CCR4-NOT transcription complex subunit 6 (CNOT6), Homo sapiens

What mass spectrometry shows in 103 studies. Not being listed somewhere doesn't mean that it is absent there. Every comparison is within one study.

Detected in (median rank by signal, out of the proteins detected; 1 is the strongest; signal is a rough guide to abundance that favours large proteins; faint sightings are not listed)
- KM12 cells [#2300 of 6700 (1 study)]
- NCI-H660 cells [#2800 of 9500 (1 study)]
- LNCaP cells [#3200 of 8800 (1 study)]
- SK-N-BE(2) cells [#2200 of 3800 (1 study)]
- lymphoma cell lines [#3500 of 9100 (1 study)]
- PC-3 cells [#3600 of 9000 (1 study)]
- U2OS cells [#3800 of 9300 (2 studies, 3200 to 4400)]
- SH-SY5Y cells [#3800 of 9400 (3 studies, 3800 to 4100)]
- LM2 cells [#3400 of 7100 (1 study)]
- OVCAR-8 cells [#3200 of 6000 (1 study)]
- VCaP cells [#3500 of 7100 (1 study)]
- Jurkat cells [#3800 of 8400 (2 studies, 3400 to 4300)]
- MCF10A cells [#3600 of 7200 (3 studies, 3000 to 4400)]
- HT-29 cells [#4000 of 9100 (3 studies, 3700 to 4600)]
- PANC-1 cells [#3900 of 8400 (1 study)]
- MCF7 cells [#3800 of 7600 (6 studies, 3200 to 5600)]
- prostate cancer cells [#4300 of 9600 (1 study)]
- DLD-1 cells [#4200 of 8900 (3 studies, 3700 to 5100)]
- HEK293T cells [#4000 of 7400 (6 studies, 3500 to 4500)]
- SW480 cells [#4400 of 8500 (3 studies, 4300 to 4400)]
- 22Rv1 cells [#4100 of 7300 (1 study)]
- HepG2 cells [#4600 of 8900 (2 studies, 4400 to 4700)]
- T-REx-293 cells [#3600 of 5200 (1 study)]
- A549 cells (Homo sapiens with Simian adenovirus Y25 with Severe acute respiratory syndrome coronavirus 2) [#4000 of 6400 (1 study)]
- HEK293 cells [#4600 of 8500 (8 studies, middle half 3900 to 5300)]
- A673 cells [#4000 of 6300 (1 study)]
- SK-BR-3 cells [#3700 of 5600 (1 study)]
- brain organoids (Homo sapiens with Oropouche virus) [#3600 of 5200 (1 study)]
- neural stem cells [#4600 of 8400 (2 studies)]
- HCT-15 cells [#3700 of 5400 (1 study)]
- K562 cells [#4300 of 7100 (2 studies, 4000 to 4600)]
- HAP1 cells [#4400 of 7100 (5 studies, 3200 to 4900)]
- SNU-C5 cells (Homo sapiens with Escherichia coli) [#5000 of 9100 (1 study)]
- SW620 cells [#4200 of 6500 (1 study)]
- induced neurons [#4400 of 7000 (2 studies, 3500 to 5200)]
- THP-1 macrophages (Homo sapiens with Vaccinia virus) [#4500 of 7200 (1 study)]
- D283 Med cells [#5200 of 9600 (1 study)]
- MEG-01 cells [#4600 of 7400 (1 study)]
- THP-1 macrophages [#4500 of 7100 (1 study)]
- HCT116 cells [#5000 of 8700 (3 studies, 3500 to 5700)]
- BT-20 cells [#4900 of 8100 (1 study)]
- SNU-C5 cells [#4900 of 8000 (1 study)]
- A375 cells [#5200 of 9000 (1 study)]
- RKO cells [#4400 of 6500 (2 studies, 4100 to 4800)]
- iPSC-derived neurons [#5000 of 8200 (2 studies, 4900 to 5200)]
- OECM-1 cells [#4600 of 6700 (1 study)]
- MIA PaCa-2 cells [#4700 of 7000 (1 study)]
- medulloblastoma [#5100 of 8200 (1 study)]
- MelJuSo cells [#4600 of 6700 (1 study)]
- medulloblastoma tumor [#5100 of 8300 (1 study)]
- T-ALL cells [#4900 of 7500 (1 study)]
- induced pluripotent stem cells [#5100 of 7800 (2 studies, 4900 to 5300)]
- MFM223 and MDA-MB-231 cells [#4800 of 6900 (1 study)]
- A549 cells [#5200 of 8000 (4 studies, 4100 to 5700)]
- HT-1080 cells [#5500 of 8900 (1 study)]
- trophectoderm-like cells [#5500 of 8600 (1 study)]
- melanoma cells [#5100 of 7400 (1 study)]
- MEL202 R625G-DEG cells [#5400 of 7900 (1 study)]
- brain endothelial cells [#5700 of 8500 (1 study)]
- lentoid bodies [#5900 of 8700 (1 study)]
- aortic endothelial cells [#5900 of 8600 (1 study)]
- PSN1 cells [#6200 of 8900 (1 study)]
- Merkel cell carcinoma xenograft tumor (Homo sapiens with Mus musculus) [#6800 of 11000 (1 study)]
- embryonic stem cells [#6300 of 9000 (1 study)]
- LS180 cells [#7000 of 11000 (1 study)]
- iPSC-derived cardiomyocytes [#7100 of 11000 (1 study)]
- MDA-MB-468 cells [#7000 of 11000 (1 study)]
- SK-MEL-28 cells [#7400 of 11000 (1 study)]

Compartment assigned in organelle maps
- nucleus [U2OS cells]
- stress granule [HEK293 cells]

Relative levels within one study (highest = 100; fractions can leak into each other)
- fractions of neural stem cells: cytosol 100, whole 83, nucleus 37

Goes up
- primary human brain microvascular endothelial cells expanded in culture | 100 µM paraquat (24 h) vs untreated | 23x (n=3)
- human HEK293T cells | cysteine-free medium vs complete medium (24 h) | 1.6x (n=4)
- H9 human embryonic stem cells differentiating into induced neurons by NGN2 induction | day 4 vs day 0 of neuronal differentiation | 1.3x (n=2)
- human KOLF2.1J iPSCs differentiated into neurons in culture | day 3 of neuronal differentiation vs undifferentiated iPSCs | 1.5x (n=5)
- human UM-Chor1 chordoma cells expressing Cas9 | TBXT-inhibiting DARPin D4 vs control DARPin E3_5, both with non-targeting sgRNA | 2.3x (n=3)

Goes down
- human acute myeloid leukaemia cells | TGS1 knockdown vs control shRNA | 3x (n=3)
- chromatin fraction of human BLaER1 cells | 24 h after induction vs uninduced, both DMSO vehicle | 1.7x (n=3)
- cultured human cells | FBL knockdown vs scrambled control, 96 h | 1.3x (n=3)
- human neural stem cells differentiated in culture for 14 days vs human neural stem cells in culture | 14 days of differentiation (PBS) vs undifferentiated | 1.6x (n=3)
- FACS-sorted erythroid cells from in vitro differentiation of human CD34+ hematopoietic stem and progenitor cells | orthochromatic stage vs polychromatophilic stage | quantified only in Poly (n=4)
- human HEK293 wild-type cells | hypoxia (1% O2, 1 week) vs normoxia (21% O2) | 1.8x (n=3)
- human HEK293T cells | chronic heat stress 39 °C for 1 day vs 37 °C, Hsp90α knockout | 1.6x (n=3)
- human HEK293T cells | chronic heat stress 39 °C for 4 days vs 37 °C, Hsp90α knockout | 1.7x (n=3)
- NP-40-insoluble fraction of human IMR90 lung fibroblasts | replicative senescent vs proliferative | 1.7x (n=4)
- proliferative early-passage human IMR90 lung fibroblasts | Inflachromene (5 days) vs untreated | 1.6x (n=3)
- proliferative early-passage human IMR90 lung fibroblasts | DMAG-17 (3 days) vs untreated | quantified only in untreated (n=3)
- human KOLF2.1J iPSCs differentiated into neurons in culture | day 28 of neuronal differentiation vs undifferentiated iPSCs | 2x (n=5)
- human Ff-I01 iPSCs differentiated into hepatocyte-like cells in 2D culture | day 4 of differentiation vs day 0 iPSCs | 1.7x (n=2)
- human Ff-I01 iPSCs differentiated into hepatocyte-like cells in 2D culture | day 7 of differentiation vs day 0 iPSCs | 1.7x (n=3)
- human Ff-I01 iPSCs differentiated into hepatocyte-like cells in 2D culture | day 9 of differentiation vs day 0 iPSCs | 1.7x (n=3)
- human Ff-I01 iPSCs differentiated into hepatocyte-like cells in 2D culture | day 11 of differentiation vs day 0 iPSCs | 1.5x (n=3)
- human Ff-I01 iPSCs differentiated into hepatocyte-like cells in 2D culture | day 21 of differentiation vs day 0 iPSCs | 2.2x (n=3)
- human LNCaP cells | compound T (48 h) vs DMSO | 1.9x (n=3)
- human MCF7 breast cancer cells | tamoxifen-resistant (TAMR) vs parental, both serum-starved and unstimulated | 1.5x (n=3)
- human ReNcell neural stem cells differentiated into neurons | day 8 vs day 0 of neuronal induction, 2D culture | 1.7x (n=2)
- human ReNcell neural stem cells differentiated into neurons | day 18 vs day 0 of neuronal induction, 2D culture | 1.8x (n=2)
- human U251 glioblastoma cells under continuous temozolomide treatment | temozolomide for 6 days vs untreated | 1.6x (n=5)

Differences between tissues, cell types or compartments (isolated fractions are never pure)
- human neural stem cells | nucleus vs whole cell input | 2.2x lower (n=4)
- human neural stem cells | nucleus vs cytosol | 2.6x lower (n=4)